# Glycine max LOC100786617, Clathrin heavy chain

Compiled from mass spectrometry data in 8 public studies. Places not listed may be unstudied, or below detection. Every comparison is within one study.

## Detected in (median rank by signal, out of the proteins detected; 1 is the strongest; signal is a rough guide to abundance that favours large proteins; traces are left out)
root [rank 52 of 5500 (1 study)]
radicle [rank 160 of 3100 (1 study)]
leaf [rank 210 of 1900 (3 studies, 210 to 560)]
seed [rank 610 of 3500 (1 study)]
tofu [rank 520 of 1300 (1 study)]
miso (microbial community with Glycine max) [rank 550 of 1200 (1 study)]
alternative protein food [rank 1100 of 4300 (1 study)]